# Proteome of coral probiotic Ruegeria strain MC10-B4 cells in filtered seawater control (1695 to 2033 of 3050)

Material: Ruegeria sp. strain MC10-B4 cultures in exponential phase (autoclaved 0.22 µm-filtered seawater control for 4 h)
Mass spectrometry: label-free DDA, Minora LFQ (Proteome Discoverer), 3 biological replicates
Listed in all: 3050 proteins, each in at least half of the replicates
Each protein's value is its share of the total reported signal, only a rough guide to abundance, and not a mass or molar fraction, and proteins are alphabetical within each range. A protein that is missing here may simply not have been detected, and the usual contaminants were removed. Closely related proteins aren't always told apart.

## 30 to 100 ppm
{"gene or accession": "A5_00148", "description": "3-mercaptopyruvate sulfurtransferase"}
{"gene or accession": "A5_00190", "description": "Cytochrome c551 peroxidase"}
{"gene or accession": "A5_00191", "description": "Cytochrome c551 peroxidase"}
{"gene or accession": "A5_00193", "description": "Chaperone protein DnaJ"}
{"gene or accession": "A5_00424", "description": "Shikimate dehydrogenase (NADP(+))"}
{"gene or accession": "A5_00467", "description": "Chaperone protein DnaK"}
{"gene or accession": "A5_00550", "description": "putative fructose-bisphosphate aldolase"}
{"gene or accession": "A5_00684", "description": "Ribosome-binding factor A"}
{"gene or accession": "A5_00714", "description": "hypothetical protein"}
{"gene or accession": "A5_00861", "description": "hypothetical protein"}
{"gene or accession": "A5_01203", "description": "3-(3-hydroxy-phenyl)propionate/3-hydroxycinnamic acid hydroxylase"}
{"gene or accession": "A5_01248", "description": "Tn3 family transposase TnXax1"}
{"gene or accession": "A5_01546", "description": "hypothetical protein"}
{"gene or accession": "A5_01579", "description": "hypothetical protein"}
{"gene or accession": "A5_01758", "description": "hypothetical protein"}
{"gene or accession": "A5_01788", "description": "Hydrogenobyrinate a,c-diamide synthase"}
{"gene or accession": "A5_02013", "description": "NAD-dependent dihydropyrimidine dehydrogenase subunit PreT"}
{"gene or accession": "A5_02017", "description": "D-hydantoinase/dihydropyrimidinase"}
{"gene or accession": "A5_02038", "description": "Iron-sulfur cluster carrier protein"}
{"gene or accession": "A5_02145", "description": "hypothetical protein"}
{"gene or accession": "A5_02375", "description": "HTH-type transcriptional regulator CdhR"}
{"gene or accession": "A5_02519", "description": "Delta-aminolevulinic acid dehydratase"}
{"gene or accession": "A5_02532", "description": "DNA-binding transcriptional regulator NtrC"}
{"gene or accession": "A5_02722", "description": "hypothetical protein"}
{"gene or accession": "A5_02753", "description": "Nitrogen regulatory protein P-II"}
{"gene or accession": "A5_02772", "description": "Aconitate hydratase A"}
{"gene or accession": "A5_02823", "description": "Transcription antitermination protein NusB"}
{"gene or accession": "A5_02843", "description": "Sarcosine oxidase subunit beta"}
{"gene or accession": "A5_02844", "description": "Glutamate dehydrogenase"}
{"gene or accession": "A5_03085", "description": "Putative hydro-lyase"}
{"gene or accession": "A5_03305", "description": "Ornithine carbamoyltransferase"}
{"gene or accession": "A5_03362", "description": "hypothetical protein"}
{"gene or accession": "A5_03486", "description": "Periplasmic alpha-galactoside-binding protein"}
{"gene or accession": "A5_03613", "description": "hypothetical protein"}
{"gene or accession": "A5_03779", "description": "L-Ala-D/L-Glu epimerase"}
{"gene or accession": "A5_03901", "description": "putative cysteine desulfurase"}
{"gene or accession": "A5_04174", "description": "Na(+)-translocating NADH-quinone reductase subunit C"}
{"gene or accession": "B4_00076", "description": "Glutathione hydrolase-like YwrD proenzyme"}
{"gene or accession": "B4_00091", "description": "4-methylaminobutanoate oxidase (formaldehyde-forming)"}
{"gene or accession": "B4_00100", "description": "NAD(P)H-dependent FMN reductase"}
{"gene or accession": "B4_00113", "description": "Acetate kinase"}
{"gene or accession": "B4_00125", "description": "Nucleoid-associated protein YbaB"}
{"gene or accession": "B4_00136", "description": "hypothetical protein"}
{"gene or accession": "B4_00140", "description": "Cytochrome c-552"}
{"gene or accession": "B4_00148", "description": "Nitrogen fixation regulation protein FixK"}
{"gene or accession": "B4_00428", "description": "DNA polymerase III subunit alpha"}
{"gene or accession": "B4_00437", "description": "hypothetical protein"}
{"gene or accession": "B4_00594", "description": "hypothetical protein"}
{"gene or accession": "B4_00640", "description": "hypothetical protein"}
{"gene or accession": "B4_00700", "description": "Multidrug resistance protein MdtA"}
{"gene or accession": "B4_00717", "description": "Beta-barrel assembly-enhancing protease"}
{"gene or accession": "B4_00737", "description": "HTH-type transcriptional regulator MetR"}
{"gene or accession": "B4_00740", "description": "hypothetical protein"}
{"gene or accession": "B4_00811", "description": "Na(+)-translocating NADH-quinone reductase subunit B"}
{"gene or accession": "B4_00826", "description": "hypothetical protein"}
{"gene or accession": "B4_00875", "description": "hypothetical protein"}
{"gene or accession": "B4_00902", "description": "Beta-galactosidase"}
{"gene or accession": "B4_00932", "description": "CDP-glucose 4,6-dehydratase"}
{"gene or accession": "B4_00953", "description": "Serine/threonine-protein kinase PknD"}
{"gene or accession": "B4_00971", "description": "Lipid A export ATP-binding/permease protein MsbA"}
{"gene or accession": "B4_00996", "description": "hypothetical protein"}
{"gene or accession": "B4_01012", "description": "hypothetical protein"}
{"gene or accession": "B4_01030", "description": "putative HTH-type transcriptional regulator"}
{"gene or accession": "B4_01037", "description": "Propionyl-CoA carboxylase regulator"}
{"gene or accession": "B4_01070", "description": "hypothetical protein"}
{"gene or accession": "B4_01088", "description": "1-(5-phosphoribosyl)-5-[(5- phosphoribosylamino)methylideneamino] imidazole-4-carboxamide isomerase"}
{"gene or accession": "B4_01103", "description": "DNA helicase II"}
{"gene or accession": "B4_01106", "description": "Ribosomal RNA small subunit methyltransferase H"}
{"gene or accession": "B4_01220", "description": "hypothetical protein"}
{"gene or accession": "B4_01268", "description": "hypothetical protein"}
{"gene or accession": "B4_01335", "description": "Sarcosine oxidase subunit alpha"}
{"gene or accession": "B4_01346", "description": "Aspartyl/glutamyl-tRNA(Asn/Gln) amidotransferase subunit B"}
{"gene or accession": "B4_01414", "description": "Acetyl-coenzyme A synthetase"}
{"gene or accession": "B4_01435", "description": "hypothetical protein"}
{"gene or accession": "B4_01486", "description": "hypothetical protein"}
{"gene or accession": "B4_01522", "description": "HTH-type transcriptional regulator YofA"}
{"gene or accession": "B4_01552", "description": "Transcriptional repressor NrdR"}
{"gene or accession": "B4_01560", "description": "6,7-dimethyl-8-ribityllumazine synthase 1"}
{"gene or accession": "B4_01563", "description": "hypothetical protein"}
{"gene or accession": "B4_01625", "description": "hypothetical protein"}
{"gene or accession": "B4_01702", "description": "Vitamin B12 import ATP-binding protein BtuD"}
{"gene or accession": "B4_01719", "description": "Adenylate kinase"}
{"gene or accession": "B4_01737", "description": "D-erythritol 1-phosphate dehydrogenase"}
{"gene or accession": "B4_01755", "description": "hypothetical protein"}
{"gene or accession": "B4_01765", "description": "hypothetical protein"}
{"gene or accession": "B4_01769", "description": "3-dehydroquinate synthase"}
{"gene or accession": "B4_01825", "description": "hypothetical protein"}
{"gene or accession": "B4_01964", "description": "UDP-2,3-diacylglucosamine pyrophosphatase LpxI"}
{"gene or accession": "B4_02014", "description": "hypothetical protein"}
{"gene or accession": "B4_02047", "description": "Vitamin B12 import ATP-binding protein BtuD"}
{"gene or accession": "B4_02056", "description": "hypothetical protein"}
{"gene or accession": "B4_02139", "description": "hypothetical protein"}
{"gene or accession": "B4_02161", "description": "Indole-3-glycerol phosphate synthase"}
{"gene or accession": "B4_02197", "description": "Thiamine-phosphate synthase"}
{"gene or accession": "B4_02209", "description": "hypothetical protein"}
{"gene or accession": "B4_02225", "description": "hypothetical protein"}
{"gene or accession": "B4_02311", "description": "4-hydroxythreonine-4-phosphate dehydrogenase"}
{"gene or accession": "B4_02313", "description": "Ribosomal RNA small subunit methyltransferase A"}
{"gene or accession": "B4_02330", "description": "Protein adenylyltransferase SelO"}
{"gene or accession": "B4_02377", "description": "Beta-hexosaminidase"}
{"gene or accession": "B4_02499", "description": "Transcriptional activator protein LasR"}
{"gene or accession": "B4_02624", "description": "hypothetical protein"}
{"gene or accession": "B4_02706", "description": "Putative aminoacrylate peracid reductase RutC"}
{"gene or accession": "B4_02784", "description": "putative FAD-linked oxidoreductase"}
{"gene or accession": "B4_02786", "description": "[Ribosomal protein S5]-alanine N-acetyltransferase"}
{"gene or accession": "B4_02805", "description": "hypothetical protein"}
{"gene or accession": "B4_02874", "description": "L-carnitine dehydrogenase"}
{"gene or accession": "B4_02884", "description": "Peptidyl-tRNA hydrolase"}
{"gene or accession": "B4_02910", "description": "tRNA-2-methylthio-N(6)-dimethylallyladenosine synthase"}
{"gene or accession": "B4_02934", "description": "Aminomethyltransferase"}
{"gene or accession": "B4_03032", "description": "Glutathionyl-hydroquinone reductase YqjG"}
{"gene or accession": "B4_03048", "description": "hypothetical protein"}
{"gene or accession": "B4_03059", "description": "hypothetical protein"}
{"gene or accession": "B4_03095", "description": "Maleylpyruvate isomerase"}
{"gene or accession": "B4_03111", "description": "hypothetical protein"}
{"gene or accession": "B4_03166", "description": "hypothetical protein"}
{"gene or accession": "B4_03169", "description": "Diaminopimelate epimerase"}
{"gene or accession": "B4_03175", "description": "Protease synthase and sporulation protein PAI 2"}
{"gene or accession": "B4_03176", "description": "6,7-dimethyl-8-ribityllumazine synthase 2"}
{"gene or accession": "B4_03227", "description": "Ribose operon repressor"}
{"gene or accession": "B4_03237", "description": "Guanidinopropionase"}
{"gene or accession": "B4_03258", "description": "hypothetical protein"}
{"gene or accession": "B4_03441", "description": "hypothetical protein"}
{"gene or accession": "B4_03446", "description": "Sulfopropanediol 3-dehydrogenase"}
{"gene or accession": "B4_03470", "description": "5-deoxy-glucuronate isomerase"}
{"gene or accession": "B4_03552", "description": "hypothetical protein"}
{"gene or accession": "B4_03558", "description": "RNA pyrophosphohydrolase"}
{"gene or accession": "B4_03569", "description": "hypothetical protein"}
{"gene or accession": "B4_03623", "description": "hypothetical protein"}
{"gene or accession": "B4_03761", "description": "hypothetical protein"}
{"gene or accession": "B4_03775", "description": "hypothetical protein"}
{"gene or accession": "B4_03788", "description": "Exodeoxyribonuclease I"}
{"gene or accession": "B4_03829", "description": "hypothetical protein"}
{"gene or accession": "B4_03950", "description": "hypothetical protein"}
{"gene or accession": "B4_04002", "description": "Tetracenomycin-F1 monooxygenase"}
{"gene or accession": "B4_04078", "description": "hypothetical protein"}
{"gene or accession": "B4_04196", "description": "hypothetical protein"}
{"gene or accession": "B4_04280", "description": "Cytochrome bo(3) ubiquinol oxidase subunit 2"}
{"gene or accession": "B4_04322", "description": "tRNA N6-adenosine threonylcarbamoyltransferase"}
{"gene or accession": "B4_04330", "description": "3-oxo-tetronate kinase"}
{"gene or accession": "B4_04443", "description": "hypothetical protein"}
{"gene or accession": "B4_04446", "description": "ATP-dependent protease subunit HslV"}
{"gene or accession": "B4_04527", "description": "Alcohol dehydrogenase [acceptor]"}
{"gene or accession": "B4_04536", "description": "Sulfate/thiosulfate import ATP-binding protein CysA"}
{"gene or accession": "B4_04625", "description": "hypothetical protein"}
{"gene or accession": "B4_04638", "description": "Biosynthetic peptidoglycan transglycosylase"}
{"gene or accession": "B4_04709", "description": "hypothetical protein"}
{"gene or accession": "B4_04723", "description": "2-amino-3-ketobutyrate coenzyme A ligase"}
{"gene or accession": "B4_04727", "description": "putative protein kinase UbiB"}
{"gene or accession": "B4_04781", "description": "putative ABC transporter ATP-binding protein YadG"}
{"gene or accession": "B4_04786", "description": "DNA polymerase I"}
{"gene or accession": "B4_04797", "description": "Alpha-2-macroglobulin"}
{"gene or accession": "B4_04878", "description": "Cystathionine beta-lyase MetC"}
{"gene or accession": "B4_05201", "description": "hypothetical protein"}
{"gene or accession": "B4_05291", "description": "hypothetical protein"}
{"gene or accession": "B4_05406", "description": "hypothetical protein"}
{"gene or accession": "BG7_00231", "description": "hypothetical protein"}
{"gene or accession": "BG7_00948", "description": "hypothetical protein"}
{"gene or accession": "BG7_02255", "description": "Putative thiamine biosynthesis protein"}
{"gene or accession": "BG7_02846", "description": "ATP synthase epsilon chain"}
{"gene or accession": "BG7_03122", "description": "1-deoxy-D-xylulose-5-phosphate synthase"}
{"gene or accession": "BG7_03291", "description": "Poly(3-hydroxyalkanoate) polymerase subunit PhaC"}
{"gene or accession": "BG7_03596", "description": "tRNA (cytidine/uridine/adenosine-2'-O-)-methyltransferase TrmJ"}
{"gene or accession": "BG7_04090", "description": "hypothetical protein"}
{"gene or accession": "BG7_04174", "description": "hypothetical protein"}

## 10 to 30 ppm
{"id": "A5_00074", "protein": "hypothetical protein"}
{"id": "A5_00143", "protein": "Biosynthetic peptidoglycan transglycosylase"}
{"id": "A5_00229", "protein": "Acyl-CoA dehydrogenase"}
{"id": "A5_00251", "protein": "Cytochrome c1"}
{"id": "A5_00299", "protein": "Nitrite reductase"}
{"id": "A5_00536", "protein": "Protein YeeZ"}
{"id": "A5_00580", "protein": "hypothetical protein"}
{"id": "A5_00587", "protein": "Peroxide stress resistance protein YaaA"}
{"id": "A5_00600", "protein": "Glycerol kinase"}
{"id": "A5_00749", "protein": "HTH-type transcriptional repressor GlaR"}
{"id": "A5_00798", "protein": "Short-chain-enoyl-CoA hydratase"}
{"id": "A5_00883", "protein": "Nitrogen fixation regulation protein FixK"}
{"id": "A5_00887", "protein": "hypothetical protein"}
{"id": "A5_01040", "protein": "hypothetical protein"}
{"id": "A5_01189", "protein": "Aerobic cobaltochelatase subunit CobS"}
{"id": "A5_01462", "protein": "Hydroxyacylglutathione hydrolase GloB"}
{"id": "A5_01581", "protein": "Ribosomal large subunit pseudouridine synthase B"}
{"id": "A5_01686", "protein": "Transcriptional regulator MraZ"}
{"id": "A5_01755", "protein": "Disulfide-bond oxidoreductase YfcG"}
{"id": "A5_02062", "protein": "Efflux pump membrane transporter BepG"}
{"id": "A5_02066", "protein": "Inner membrane protein YqiJ"}
{"id": "A5_02380", "protein": "High-affinity branched-chain amino acid transport ATP-binding protein LivF"}
{"id": "A5_02504", "protein": "hypothetical protein"}
{"id": "A5_02628", "protein": "Phosphate acyltransferase"}
{"id": "A5_02643", "protein": "Exodeoxyribonuclease III"}
{"id": "A5_02676", "protein": "Acylamidase"}
{"id": "A5_02805", "protein": "Sarcosine oxidase subunit beta"}
{"id": "A5_03205", "protein": "putative enoyl-CoA hydratase echA8"}
{"id": "A5_03369", "protein": "hypothetical protein"}
{"id": "A5_03381", "protein": "Tol-Pal system protein TolB"}
{"id": "A5_03451", "protein": "tRNA (guanine-N(7)-)-methyltransferase"}
{"id": "A5_03564", "protein": "hypothetical protein"}
{"id": "A5_03686", "protein": "hypothetical protein"}
{"id": "A5_03707", "protein": "hypothetical protein"}
{"id": "A5_03928", "protein": "D-inositol-3-phosphate glycosyltransferase"}
{"id": "A5_04136", "protein": "hypothetical protein"}
{"id": "B4_00062", "protein": "Transcriptional regulatory protein WalR"}
{"id": "B4_00127", "protein": "DNA polymerase III subunit tau"}
{"id": "B4_00276", "protein": "Sialic acid-binding periplasmic protein SiaP"}
{"id": "B4_00288", "protein": "DNA-invertase hin"}
{"id": "B4_00344", "protein": "hypothetical protein"}
{"id": "B4_00408", "protein": "putative FAD-linked oxidoreductase"}
{"id": "B4_00412", "protein": "FAD-dependent catabolic D-arginine dehydrogenase DauA"}
{"id": "B4_00632", "protein": "DNA-binding transcriptional activator DecR"}
{"id": "B4_00636", "protein": "hypothetical protein"}
{"id": "B4_00645", "protein": "hypothetical protein"}
{"id": "B4_00659", "protein": "hypothetical protein"}
{"id": "B4_00661", "protein": "hypothetical protein"}
{"id": "B4_00671", "protein": "Pyrroline-5-carboxylate reductase"}
{"id": "B4_00729", "protein": "hypothetical protein"}
{"id": "B4_00854", "protein": "Urocanate hydratase"}
{"id": "B4_00856", "protein": "L-aspartate oxidase"}
{"id": "B4_00985", "protein": "hypothetical protein"}
{"id": "B4_01007", "protein": "Tryptophan decarboxylase"}
{"id": "B4_01057", "protein": "Guanosine-5'-triphosphate,3'-diphosphate pyrophosphatase"}
{"id": "B4_01059", "protein": "Putative transport protein YhhT"}
{"id": "B4_01071", "protein": "hypothetical protein"}
{"id": "B4_01089", "protein": "hypothetical protein"}
{"id": "B4_01130", "protein": "DNA repair protein RecN"}
{"id": "B4_01248", "protein": "hypothetical protein"}
{"id": "B4_01323", "protein": "hypothetical protein"}
{"id": "B4_01357", "protein": "hypothetical protein"}
{"id": "B4_01399", "protein": "3-deoxy-D-manno-octulosonic acid transferase"}
{"id": "B4_01446", "protein": "Bifunctional ligase/repressor BirA"}
{"id": "B4_01459", "protein": "Glycine betaine methyltransferase"}
{"id": "B4_01528", "protein": "V-type proton ATPase subunit E"}
{"id": "B4_01567", "protein": "hypothetical protein"}
{"id": "B4_01604", "protein": "Signal recognition particle receptor FtsY"}
{"id": "B4_01610", "protein": "hypothetical protein"}
{"id": "B4_01617", "protein": "Disulfide-bond oxidoreductase YfcG"}
{"id": "B4_01621", "protein": "GTP cyclohydrolase FolE2"}
{"id": "B4_01692", "protein": "hypothetical protein"}
{"id": "B4_01701", "protein": "hypothetical protein"}
{"id": "B4_01717", "protein": "Cation/acetate symporter ActP"}
{"id": "B4_01786", "protein": "hypothetical protein"}
{"id": "B4_01789", "protein": "hypothetical protein"}
{"id": "B4_01821", "protein": "Hippurate hydrolase"}
{"id": "B4_01835", "protein": "Carbon monoxide dehydrogenase small chain"}
{"id": "B4_01936", "protein": "hypothetical protein"}
{"id": "B4_01955", "protein": "1-deoxy-D-xylulose 5-phosphate reductoisomerase"}
{"id": "B4_01972", "protein": "ATP-dependent DNA helicase RecG"}
{"id": "B4_01994", "protein": "Long-chain-fatty-acid--CoA ligase FadD15"}
{"id": "B4_02008", "protein": ""}
{"id": "B4_02020", "protein": "hypothetical protein"}
{"id": "B4_02036", "protein": "Alkaline phosphatase synthesis sensor protein PhoR"}
{"id": "B4_02046", "protein": "Lipopolysaccharide export system ATP-binding protein LptB"}
{"id": "B4_02141", "protein": "Arginine--pyruvate transaminase AruH"}
{"id": "B4_02164", "protein": "Molybdopterin molybdenumtransferase"}
{"id": "B4_02171", "protein": "hypothetical protein"}
{"id": "B4_02266", "protein": "hypothetical protein"}
{"id": "B4_02267", "protein": "Peptide chain release factor 3"}
{"id": "B4_02280", "protein": "3-keto-5-aminohexanoate cleavage enzyme"}
{"id": "B4_02315", "protein": "Release factor glutamine methyltransferase"}
{"id": "B4_02318", "protein": "Guanidinobutyrase"}
{"id": "B4_02323", "protein": "hypothetical protein"}
{"id": "B4_02390", "protein": "hypothetical protein"}
{"id": "B4_02421", "protein": "Acylamidase"}
{"id": "B4_02582", "protein": "Precorrin-2 C(20)-methyltransferase"}
{"id": "B4_02587", "protein": "Precorrin-4 C(11)-methyltransferase"}
{"id": "B4_02595", "protein": "Succinyl-CoA--L-malate CoA-transferase beta subunit"}
{"id": "B4_02630", "protein": "Disulfide-bond oxidoreductase YfcG"}
{"id": "B4_02640", "protein": "Aminodeoxyfutalosine deaminase"}
{"id": "B4_02755", "protein": "hypothetical protein"}
{"id": "B4_02758", "protein": "KHG/KDPG aldolase"}
{"id": "B4_02766", "protein": "3-phenylpropionate-dihydrodiol/cinnamic acid-dihydrodiol dehydrogenase"}
{"id": "B4_02774", "protein": "Chloramphenicol acetyltransferase"}
{"id": "B4_02789", "protein": "hypothetical protein"}
{"id": "B4_02840", "protein": "Release factor glutamine methyltransferase"}
{"id": "B4_02852", "protein": "hypothetical protein"}
{"id": "B4_02869", "protein": "HTH-type transcriptional regulator DmlR"}
{"id": "B4_02911", "protein": "hypothetical protein"}
{"id": "B4_02957", "protein": "Phosphoglycolate phosphatase"}
{"id": "B4_02967", "protein": "Ribulose-phosphate 3-epimerase"}
{"id": "B4_03069", "protein": "hypothetical protein"}
{"id": "B4_03097", "protein": "2-succinylbenzoate--CoA ligase"}
{"id": "B4_03148", "protein": "Vitamin B12 import ATP-binding protein BtuD"}
{"id": "B4_03154", "protein": "Putative metal chaperone YciC"}
{"id": "B4_03172", "protein": "Cytochrome b"}
{"id": "B4_03191", "protein": "1-deoxy-D-xylulose-5-phosphate synthase"}
{"id": "B4_03212", "protein": "hypothetical protein"}
{"id": "B4_03213", "protein": "hypothetical protein"}
{"id": "B4_03290", "protein": "hypothetical protein"}
{"id": "B4_03293", "protein": "hypothetical protein"}
{"id": "B4_03438", "protein": "Agmatinase"}
{"id": "B4_03469", "protein": "Fructose-bisphosphate aldolase"}
{"id": "B4_03485", "protein": "hypothetical protein"}
{"id": "B4_03498", "protein": "FtsZ-localized protein C"}
{"id": "B4_03554", "protein": "hypothetical protein"}
{"id": "B4_03617", "protein": "hypothetical protein"}
{"id": "B4_03656", "protein": "IS66 family transposase ISPpu30"}
{"id": "B4_03758", "protein": "hypothetical protein"}
{"id": "B4_03817", "protein": "hypothetical protein"}
{"id": "B4_03930", "protein": "Xylose import ATP-binding protein XylG"}
{"id": "B4_03946", "protein": "Ribosomal RNA small subunit methyltransferase I"}
{"id": "B4_03985", "protein": "hypothetical protein"}
{"id": "B4_04011", "protein": "Nicotinamidase"}
{"id": "B4_04104", "protein": "hypothetical protein"}
{"id": "B4_04140", "protein": "DNA-invertase hin"}
{"id": "B4_04157", "protein": "hypothetical protein"}
{"id": "B4_04256", "protein": "Lipid A export ATP-binding/permease protein MsbA"}
{"id": "B4_04262", "protein": "Multifunctional alkaline phosphatase superfamily protein"}
{"id": "B4_04270", "protein": "hypothetical protein"}
{"id": "B4_04308", "protein": "HTH-type transcriptional repressor RspR"}
{"id": "B4_04319", "protein": "hypothetical protein"}
{"id": "B4_04332", "protein": "hypothetical protein"}
{"id": "B4_04426", "protein": "Ribosomal RNA small subunit methyltransferase G"}
{"id": "B4_04431", "protein": "dTTP/UTP pyrophosphatase"}
{"id": "B4_04455", "protein": "N-acetylmuramate alpha-1-phosphate uridylyltransferase"}
{"id": "B4_04512", "protein": "AMP nucleosidase"}
{"id": "B4_04525", "protein": "hypothetical protein"}
{"id": "B4_04563", "protein": "4-hydroxyproline 2-epimerase"}
{"id": "B4_04697", "protein": "Lipopolysaccharide export system protein LptA"}
{"id": "B4_04708", "protein": "Deaminated glutathione amidase"}
{"id": "B4_04834", "protein": "hypothetical protein"}
{"id": "B4_04841", "protein": "hypothetical protein"}
{"id": "B4_04906", "protein": "hypothetical protein"}
{"id": "B4_05034", "protein": "hypothetical protein"}
{"id": "B4_05368", "protein": "hypothetical protein"}
{"id": "B4_05396", "protein": "hypothetical protein"}
{"id": "B4_05428", "protein": "hypothetical protein"}
{"id": "B4_05440", "protein": "hypothetical protein"}
{"id": "B4_05582", "protein": "hypothetical protein"}
{"id": "B4_05624", "protein": "hypothetical protein"}
{"id": "BG7_00376", "protein": "Inner membrane protein YqiK"}
{"id": "BG7_00385", "protein": "Inner membrane protein YiaV"}
{"id": "BG7_00493", "protein": "Phosphoglucosamine mutase"}
{"id": "BG7_00900", "protein": "hypothetical protein"}
{"id": "BG7_01375", "protein": "Peptide deformylase 1"}
{"id": "BG7_01612", "protein": "hypothetical protein"}
{"id": "BG7_02374", "protein": "hypothetical protein"}
{"id": "BG7_02475", "protein": "NAD/NADP-dependent betaine aldehyde dehydrogenase"}
{"id": "BG7_02625", "protein": "hypothetical protein"}
{"id": "BG7_02788", "protein": "hypothetical protein"}
{"id": "BG7_04302", "protein": "Type IV secretion system protein virB9"}